## Mcur1, Mitochondrial calcium uniporter regulator 1, Rattus norvegicus

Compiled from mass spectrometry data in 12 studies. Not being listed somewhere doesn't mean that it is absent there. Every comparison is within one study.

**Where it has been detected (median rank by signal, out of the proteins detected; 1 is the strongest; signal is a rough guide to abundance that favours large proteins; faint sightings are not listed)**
• kidney tubules [#1200 of 5900 (1 study)]
• heart [#2000 of 6500 (2 studies, 1600 to 2400)]
• glomerulus [#2200 of 6200 (1 study)]
• INS-1E cells [#2900 of 10000 (1 study)]
• kidney [#3000 of 7600 (2 studies, 2500 to 3400)]
• heart left ventricle [#2200 of 3400 (1 study)]
• R28 cells [#2500 of 4200 (1 study)]
• neurointermediate lobe of pituitary [#3700 of 7000 (1 study)]
• NR8383 cells [#3800 of 6000 (1 study)]
• frontal cortex [#4600 of 6700 (1 study)]
• bone marrow mesenchymal stromal cells [#4900 of 7300 (1 study)]

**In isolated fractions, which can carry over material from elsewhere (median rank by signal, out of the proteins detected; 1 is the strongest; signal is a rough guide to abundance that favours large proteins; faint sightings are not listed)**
• INS-1E cells, membranes [#1800 of 9300 (1 study)]

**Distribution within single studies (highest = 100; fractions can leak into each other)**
• fractions of INS-1E cells: membranes 100, whole 54, nucleus 26

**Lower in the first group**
• 7-day myotubes vs undifferentiated myoblasts, in membrane-enriched fraction of rat L6 myoblast cell line differentiated into myotubes: 1.3x (n=3)

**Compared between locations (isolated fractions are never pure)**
• membrane fraction vs total lysate, in Rattus norvegicus INS-1E cells: 1.6x higher (n=3)
• nucleus vs total lysate, in Rattus norvegicus INS-1E cells: 2.1x lower (n=3)
• tubules vs glomeruli, after ex vivo perifusion, in Rattus norvegicus: 3.4x higher (n=3)